Title: Rattus norvegicus Ddx42 (ATP-dependent RNA helicase DDX42)

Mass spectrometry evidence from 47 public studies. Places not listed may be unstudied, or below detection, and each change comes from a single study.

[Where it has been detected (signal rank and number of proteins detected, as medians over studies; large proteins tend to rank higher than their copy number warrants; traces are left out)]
heart primordium  #560 of 7200 (1 study)
R28 cells  #460 of 4200 (1 study)
primitive heart tube  #800 of 7100 (1 study)
INS-1E cells  #940 of 6300 (2 studies, 750 to 1100)
INS-1 cells  #890 of 5000 (1 study)
astrocytes  #810 of 3700 (1 study)
thymus  #950 of 3800 (1 study)
RCS cells  #990 of 3400 (1 study)
ovary  #960 of 2400 (1 study)
cerebellum molecular layer  #1400 of 5100 (1 study)
PC12 cells  #1200 of 3700 (2 studies, 1200 to 1300)
neurointermediate lobe of pituitary  #2000 of 7400 (2 studies, 1700 to 2300)
NR8383 cells  #2000 of 6000 (1 study)
testis  #1700 of 4400 (2 studies, 1400 to 1900)
frontal cortex  #2000 of 5800 (2 studies, 1100 to 2900)
medial prefrontal cortex  #1800 of 4500 (1 study)
spermatids  #1700 of 4200 (1 study)
cortical neurons  #1500 of 3300 (2 studies, 840 to 2200)
bone marrow mesenchymal stromal cells  #2300 of 7300 (1 study)
cerebellar white matter  #1900 of 4900 (1 study)
spermatocytes  #1800 of 4300 (1 study)
cultured neuronal cells  #2200 of 6300 (1 study)
oligodendrocyte precursor cells  #1700 of 3400 (1 study)
lung  #2600 of 7600 (2 studies, 2600 to 2700)
Sertoli cells  #2100 of 4400 (1 study)
cardiomyocytes  #2200 of 4800 (2 studies, 1700 to 2600)
liver  #2000 of 3600 (4 studies, 1100 to 2600)
hippocampus  #2500 of 5600 (5 studies, 1900 to 3400)
kidney  #3100 of 7300 (3 studies, 2000 to 3300)
submandibular gland  #2400 of 4700 (1 study)
right atrium  #2700 of 5700 (1 study)
atrial cardiomyocytes  #2400 of 4400 (1 study)
left atrium  #2800 of 5600 (1 study)
heart  #3000 of 6500 (2 studies, 2500 to 3500)
right ventricle  #2800 of 5300 (1 study)
trigeminal ganglion  #2800 of 4800 (1 study)
left ventricle  #3000 of 5400 (1 study)
medial amygdala  #2900 of 4500 (1 study)
glomerulus  #3700 of 6200 (1 study)
kidney tubules  #3900 of 5900 (1 study)

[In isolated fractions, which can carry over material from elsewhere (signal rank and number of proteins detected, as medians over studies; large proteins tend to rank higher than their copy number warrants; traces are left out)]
INS-1E cells, nucleus  #540 of 9300 (1 study)
INS-1E cells, membranes  #610 of 9300 (1 study)
frontal cortex, synaptosomes  #1700 of 6700 (1 study)

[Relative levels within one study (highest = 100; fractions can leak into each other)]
testis 100, lung 58, skeletal muscle 46, kidney 38
fractions of INS-1E cells: nucleus 100, membranes 52, whole 26, cytoplasm 5

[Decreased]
angiotumoroid (tumor cells plus microvascular fragments) vs tumor cell spheroid, in angiotumoroids of primary rat breast tumor cells co-cultured with adipose-derived microvascular fragments in low-attachment culture vs spheroids of primary rat breast tumor cells grown in low-attachment culture: 1.5x (n=4)
3 days of differentiation vs undifferentiated myoblasts, in membrane-enriched fraction of rat L6 myoblast cell line differentiated into myotubes: 1.3x (n=3)

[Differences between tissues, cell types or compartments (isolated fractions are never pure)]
cytoplasm vs total lysate, in Rattus norvegicus INS-1E cells: 6.4x lower (n=3)
membrane fraction vs total lysate, in Rattus norvegicus INS-1E cells: 1.7x higher (n=3)
nucleus vs total lysate, in Rattus norvegicus INS-1E cells: 3.7x higher (n=3)
testis vs kidney, in Rattus norvegicus: 2.6x higher (n=4)